**PF3D7_1415400, Btz domain-containing protein in Plasmodium falciparum**

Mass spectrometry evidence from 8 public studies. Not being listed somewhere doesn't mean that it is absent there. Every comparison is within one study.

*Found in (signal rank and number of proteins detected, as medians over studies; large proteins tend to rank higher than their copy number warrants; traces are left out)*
  gametocytes: no. 710 of 4300 (1 study)
  cultured cells: no. 1000 of 3800 (2 studies, 740 to 1300)
  asexual blood stage (Plasmodium falciparum with Homo sapiens): no. 2000 of 5900 (1 study)
  cultured cells (Plasmodium falciparum with Homo sapiens): no. 1400 of 2500 (1 study)
  stage V gametocytes: no. 1500 of 2300 (1 study)

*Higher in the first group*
  GID1 knockout vs wild type, in Plasmodium falciparum parasites in cultured human red blood cells, whole cell lysate: 1.6× (n=5)
  GID2 knockout vs wild type, in Plasmodium falciparum parasites in cultured human red blood cells, whole cell lysate: 2× (n=5)

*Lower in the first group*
  GD1 knockout vs wild type, day 5, in Plasmodium falciparum gametocytes in cultured human red blood cells: 2.2× (n=5)

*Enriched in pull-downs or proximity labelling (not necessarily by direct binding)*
  PF3D7_1225200-GFP pull-down vs control beads, in GFP-trap pull-downs from nuclear extract of mixed-stage asexual Plasmodium falciparum 3D7 parasites: 2.5× (n=4)
  PF3D7_1451200-GFP pull-down vs control beads, in GFP-trap pull-downs from nuclear extract of mixed-stage asexual Plasmodium falciparum 3D7 parasites: 3.4× (n=4)
  PhIL1-BirA-GFP with biotin vs wild-type 3D7 with biotin, in streptavidin pull-downs from Plasmodium falciparum PfPhIL1-BirA-GFP blood-stage parasites vs streptavidin pull-downs from Plasmodium falciparum 3D7 blood-stage parasites: 2.2× (n=2)
  SPM3-BirA*-GFP pull-down vs parental control pull-down, in streptavidin pull-downs from Plasmodium falciparum 3D7-iGP stage III gametocytes grown in human erythrocytes: 2.5× (n=3)